Title: Af1521 macrodomain enrichment of ADP-ribosylated proteins from human HEK293T cells expressing a macrodomain 1 mutant of YFP-PARP14 [1-119 of 239]

HEK293T cells were transiently transfected with YFP-PARP14 carrying an inactivated first macrodomain. This domain normally acts as an ADP-ribosyl hydrolase, so mono-ADP-ribosylation made by PARP14 is expected to persist when it is mutated. Lysates prepared with olaparib and a PARG inhibitor were split between Af1521 macrodomain beads, which bind ADP-ribose, and empty control beads.

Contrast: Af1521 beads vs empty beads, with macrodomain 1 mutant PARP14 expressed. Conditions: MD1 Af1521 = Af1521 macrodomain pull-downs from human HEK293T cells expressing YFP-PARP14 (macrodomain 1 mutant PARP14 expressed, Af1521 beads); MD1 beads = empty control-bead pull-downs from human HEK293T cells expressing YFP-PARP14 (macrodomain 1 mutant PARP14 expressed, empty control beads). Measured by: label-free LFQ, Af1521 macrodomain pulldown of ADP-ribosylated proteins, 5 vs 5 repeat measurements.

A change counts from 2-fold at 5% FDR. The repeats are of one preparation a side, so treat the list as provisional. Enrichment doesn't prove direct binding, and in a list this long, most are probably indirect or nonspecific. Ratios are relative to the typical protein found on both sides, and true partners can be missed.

Of 2240 proteins tested, 239 were enriched.

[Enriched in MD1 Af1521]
- MLEC, Malectin	100-fold, 5/5 agree
- DDX28, Probable ATP-dependent RNA helicase DDX28	32-fold, 5/5 agree
- RNF41, E3 ubiquitin-protein ligase NRDP1	31-fold, 5/5 agree
- QPCTL, Glutaminyl-peptide cyclotransferase-like protein	16-fold, 5/5 agree
- PDIA3, Protein disulfide-isomerase A3	15-fold, 5/5 agree
- ARL6IP4, ADP-ribosylation factor-like protein 6-interacting protein 4	14-fold, 5/5 agree
- ENAH, Protein enabled homolog	13-fold, 5/5 agree
- TOMM5, Mitochondrial import receptor subunit TOM5 homolog	12-fold, 4/4 agree
- LIG1, DNA ligase 1	11-fold, 5/5 agree
- MAP7, Ensconsin	11-fold, 5/5 agree
- PPIG, Peptidyl-prolyl cis-trans isomerase G	10-fold, 5/5 agree
- VPS45, Vacuolar protein sorting-associated protein 45	9.4-fold, 5/5 agree
- MPP1, 55 kDa erythrocyte membrane protein	8.2-fold, 5/5 agree
- BRD2, Bromodomain-containing protein 2	7.2-fold, 5/5 agree
- AMOT, Angiomotin	6.7-fold, 5/5 agree
- RNF114, E3 ubiquitin-protein ligase RNF114	6.6-fold, 5/5 agree
- PNKD, Probable thioesterase PNKD	5.7-fold, 5/5 agree
- ATP5MJ, ATP synthase F(0) complex subunit j, mitochondrial	5.5-fold, 5/5 agree
- MT-ATP8, ATP synthase F(0) complex subunit 8	5.5-fold, 5/5 agree
- EXD2, Exonuclease 3'-5' domain-containing protein 2	5.4-fold, 5/5 agree
- KIF1A, Kinesin-like protein KIF1A	5.3-fold, 5/5 agree
- SEC61B, Protein transport protein Sec61 subunit beta	5.1-fold, 5/5 agree
- NT5C3A, Cytosolic 5'-nucleotidase 3A	5-fold, 5/5 agree
- TAF6L, TAF6-like RNA polymerase II p300/CBP-associated factor-associated factor 65 kDa subunit 6L	4.9-fold, 5/5 agree
- CHD1L, Chromodomain-helicase-DNA-binding protein 1-like	4.9-fold, 5/5 agree
- PARP14, Protein mono-ADP-ribosyltransferase PARP14	4.8-fold, 5/5 agree
- ZNF24, Zinc finger protein 24	4.8-fold, 5/5 agree
- CARNMT1, Carnosine N-methyltransferase	4.7-fold, 5/5 agree
- YWHAB, 14-3-3 protein beta/alpha	4.7-fold, 5/5 agree
- CIR1, Corepressor interacting with RBPJ 1	4.7-fold, 5/5 agree
- LIG3, DNA ligase 3	4.3-fold, 5/5 agree
- DPM1, Dolichol-phosphate mannosyltransferase subunit 1	4.1-fold, 5/5 agree
- NKAPD1, Uncharacterized protein NKAPD1	4.1-fold, 5/5 agree
- SELENOK, Selenoprotein K	4.1-fold, 5/5 agree
- RNPS1, RNA-binding protein with serine-rich domain 1	4.1-fold, 5/5 agree
- IMPDH2, Inosine-5'-monophosphate dehydrogenase 2	4-fold, 5/5 agree
- SCO1, Protein SCO1 homolog, mitochondrial	4-fold, 5/5 agree
- COMT, Catechol O-methyltransferase	4-fold, 5/5 agree
- FAM133B, Protein FAM133B	3.9-fold, 5/5 agree
- SRPRA, Signal recognition particle receptor subunit alpha	3.9-fold, 5/5 agree
- HIGD2A, HIG1 domain family member 2A, mitochondrial	3.8-fold, 4/4 agree
- PKP2, Plakophilin-2	3.8-fold, 5/5 agree
- HSPA1B/HSPA1A, Heat shock 70 kDa protein 1B	3.7-fold, 5/5 agree
- MPG, DNA-3-methyladenine glycosylase	3.7-fold, 5/5 agree
- FKBP5, Peptidyl-prolyl cis-trans isomerase FKBP5	3.7-fold, 5/5 agree
- ST13/ST13P4/ST13P5, Hsc70-interacting protein	3.7-fold, 5/5 agree
- PTPMT1, Phosphatidylglycerophosphatase and protein-tyrosine phosphatase 1	3.6-fold, 5/5 agree
- MAP7D3, MAP7 domain-containing protein 3	3.6-fold, 5/5 agree
- BAG3, BAG family molecular chaperone regulator 3	3.5-fold, 5/5 agree
- RAP1B/RAP1BL, Ras-related protein Rap-1b	3.5-fold, 5/5 agree
- PARG, Poly(ADP-ribose) glycohydrolase	3.5-fold, 5/5 agree
- KIF22, Kinesin-like protein KIF22	3.5-fold, 5/5 agree
- HSPA8, Heat shock cognate 71 kDa protein	3.5-fold, 5/5 agree
- HNRNPH2, Heterogeneous nuclear ribonucleoprotein H2	3.5-fold, 5/5 agree
- PLPBP, Pyridoxal phosphate homeostasis protein	3.5-fold, 5/5 agree
- GMPPA, Mannose-1-phosphate guanylyltransferase regulatory subunit alpha	3.4-fold, 5/5 agree
- NDUFS8, NADH dehydrogenase [ubiquinone] iron-sulfur protein 8, mitochondrial	3.4-fold, 5/5 agree
- TTF2, Transcription termination factor 2	3.4-fold, 5/5 agree
- MAZ, Myc-associated zinc finger protein	3.4-fold, 5/5 agree
- TIMM17B, Mitochondrial import inner membrane translocase subunit Tim17-B	3.3-fold, 5/5 agree
- GCLM, Glutamate--cysteine ligase regulatory subunit	3.2-fold, 5/5 agree
- PSMD14, 26S proteasome non-ATPase regulatory subunit 14	3.2-fold, 5/5 agree
- HYOU1, Hypoxia up-regulated protein 1	3.2-fold, 5/5 agree
- HLTF, Helicase-like transcription factor	3.2-fold, 5/5 agree
- MARCKSL1, MARCKS-related protein	3.2-fold, 5/5 agree
- BCAP31, B-cell receptor-associated protein 31	3.1-fold, 5/5 agree
- NAPA/NAPB, Alpha-soluble NSF attachment protein	3.1-fold, 5/5 agree
- SURF4, Surfeit locus protein 4	3.1-fold, 5/5 agree
- POLA2, DNA polymerase alpha subunit B	3.1-fold, 4/4 agree
- ATP5MK, ATP synthase F(0) complex subunit k, mitochondrial	3.1-fold, 5/5 agree
- TIMELESS, Protein timeless homolog	3.1-fold, 5/5 agree
- SRSF2, Serine/arginine-rich splicing factor 2	3.1-fold, 5/5 agree
- NDUFAF3, NADH dehydrogenase [ubiquinone] 1 alpha subcomplex assembly factor 3	3-fold, 5/5 agree
- RBM14, RNA-binding protein 14	3-fold, 5/5 agree
- ABCF3, ATP-binding cassette sub-family F member 3	3-fold, 5/5 agree
- TSNAX, Translin-associated protein X	3-fold, 5/5 agree
- JAGN1, Protein jagunal homolog 1	3-fold, 5/5 agree
- UQCRQ, Cytochrome b-c1 complex subunit 8	3-fold, 5/5 agree
- VCP, Transitional endoplasmic reticulum ATPase	3-fold, 5/5 agree
- COX6A1, Cytochrome c oxidase subunit 6A1, mitochondrial	3-fold, 5/5 agree
- STK39, STE20/SPS1-related proline-alanine-rich protein kinase	2.9-fold, 3/3 agree
- PDE12, 2',5'-phosphodiesterase 12	2.8-fold, 5/5 agree
- SMNDC1, Survival of motor neuron-related-splicing factor 30	2.8-fold, 5/5 agree
- EARS2, Nondiscriminating glutamyl-tRNA synthetase EARS2, mitochondrial	2.8-fold, 5/5 agree
- RNF113A, E3 ubiquitin-protein ligase RNF113A	2.8-fold, 5/5 agree
- PREB, Guanine nucleotide-exchange factor SEC12	2.8-fold, 5/5 agree
- CLASP1, CLIP-associating protein 1	2.8-fold, 5/5 agree

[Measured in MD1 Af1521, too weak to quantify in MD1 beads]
- NSUN4, 5-cytosine rRNA methyltransferase NSUN4	4/5 replicates
- HELZ, Probable helicase with zinc finger domain	4/5 replicates
- CHD9/CHD8, Chromodomain-helicase-DNA-binding protein 9	5/5 replicates
- MOCS1, Molybdenum cofactor biosynthesis protein 1	5/5 replicates
- ZNRD2, Protein ZNRD2	5/5 replicates
- KHNYN, Protein KHNYN	5/5 replicates
- TNKS, Poly [ADP-ribose] polymerase tankyrase-1	5/5 replicates
- AMOTL1, Angiomotin-like protein 1	5/5 replicates
- KLHDC10, Kelch domain-containing protein 10	5/5 replicates
- RPA1, Replication protein A 70 kDa DNA-binding subunit	5/5 replicates
- MRPL9, Large ribosomal subunit protein bL9m	5/5 replicates
- RPA2, Replication protein A 32 kDa subunit	5/5 replicates
- DTYMK, Thymidylate kinase	5/5 replicates
- ISCA2, Iron-sulfur cluster assembly 2 homolog, mitochondrial	5/5 replicates
- MICOS13, MICOS complex subunit MIC13	5/5 replicates
- PDLIM7, PDZ and LIM domain protein 7	5/5 replicates
- MRPL51, Large ribosomal subunit protein mL51	5/5 replicates
- TNKS2, Poly [ADP-ribose] polymerase tankyrase-2	5/5 replicates
- SDE2, Splicing regulator SDE2	5/5 replicates
- TIMM23, Mitochondrial import inner membrane translocase subunit Tim23	5/5 replicates
- GNAS, Guanine nucleotide-binding protein G(s) subunit alpha isoforms XLas	5/5 replicates
- APLF, Aprataxin and PNK-like factor	5/5 replicates
- CLN6, Ceroid-lipofuscinosis neuronal protein 6	5/5 replicates
- DERL1, Derlin-1	5/5 replicates
- HSPB1, Heat shock protein beta-1	4/5 replicates
- STX16, Syntaxin-16	5/5 replicates
- MPC1, Mitochondrial pyruvate carrier 1	5/5 replicates
- CNN2, Calponin-2	5/5 replicates
- TMEM223, Transmembrane protein 223	5/5 replicates
- EMC3, ER membrane protein complex subunit 3	5/5 replicates
- DNAJB12, DnaJ homolog subfamily B member 12	5/5 replicates
- PAAF1, Proteasomal ATPase-associated factor 1	5/5 replicates

PARP14 itself is among the enriched proteins, consistent with automodification that the mutant domain can no longer remove. Enriched proteins also include tankyrase-1, the ADP-ribose-binding ubiquitin ligase RNF114, and both large RPA subunits. Some enriched proteins may be co-purifying partners rather than directly modified. The five replicates per group are technical replicates.